## Arabidopsis thaliana ARD3 (Acireductone dioxygenase 3)

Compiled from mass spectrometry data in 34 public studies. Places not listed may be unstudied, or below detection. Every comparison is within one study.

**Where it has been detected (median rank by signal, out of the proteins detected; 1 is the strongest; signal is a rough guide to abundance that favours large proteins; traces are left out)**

leaf epidermis | #620 of 3700 (1 study)
seed | #1000 of 7800 (1 study)
root | #1100 of 6600 (5 studies, 740 to 2000)
leaf epidermis (Arabidopsis thaliana with Fusarium graminearum) | #800 of 3600 (1 study)
rosette | #820 of 3800 (3 studies, 560 to 1500)
seedling | #1300 of 4400 (12 studies, middle half 1000 to 1700)
leaf | #1100 of 3000 (7 studies, 590 to 1400)
shoot | #1700 of 4400 (3 studies, 1400 to 2100)
whole plant | #2900 of 7700 (2 studies, 670 to 5200)

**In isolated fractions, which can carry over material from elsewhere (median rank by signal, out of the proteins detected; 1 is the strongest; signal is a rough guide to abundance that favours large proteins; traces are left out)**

hypocotyl, cytosol | #490 of 2900 (1 study)

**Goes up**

leaves of 28-day-old Arabidopsis thaliana plants | pNHP1 line vs wild type | 1.7-fold (n=3)
leaves of 28-day-old Arabidopsis thaliana plants | pNHP2 line vs wild type | 1.9-fold (n=3)
seeds of Arabidopsis thaliana accession Cvi-0 | imbibed (48 h) vs after-ripened seeds, monosomal fraction | 3-fold (n=3)
seeds of Arabidopsis thaliana accession Cvi-0 vs seeds of Arabidopsis thaliana accession Col-0 | Cvi-0 vs Col-0, imbibed seeds, monosomal fraction | quantified only in Cvi IM mono (n=3)
seedlings of Arabidopsis thaliana Col-0 | 150 mM NaCl for 2 days vs untreated, in Col-0 | 10-fold (n=3)
Arabidopsis thaliana plants | nitrogen starvation vs control with nitrogen, in atg5 knockout | 1.7-fold (n=4)
Arabidopsis thaliana plants | nitrogen starvation vs control with nitrogen, in atg7 knockout | 1.7-fold (n=4)
Arabidopsis thaliana plants | nitrogen starvation vs control with nitrogen, in atg8 nine-gene mutant | 1.5-fold (n=4)

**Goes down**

roots of 11-day-old Arabidopsis thaliana seedlings | 10 mM KNO3 vs 1 mM KNO3, in Col-0 wild type | 2.1-fold (n=4)
roots of 11-day-old Arabidopsis thaliana seedlings | 10 mM KNO3 vs 1 mM KNO3, in nlp7 mutant | 2.1-fold (n=4)
roots of 11-day-old Arabidopsis thaliana seedlings | 10 mM KNO3 vs 1 mM KNO3, in anac mutant | 2.4-fold (n=3)
seeds of Arabidopsis thaliana accession Col-0 | imbibed (48 h) vs after-ripened seeds, monosomal fraction | quantified only in Col AR mono (n=3)
whole seedlings of Arabidopsis thaliana Col-0 grown 3 days in the dark | 72 h white light vs 0 h (etiolated) | 2.1-fold (n=3)
whole seedlings of Arabidopsis thaliana Col-0 grown 3 days in the dark | 96 h white light vs 0 h (etiolated) | 2.3-fold (n=3)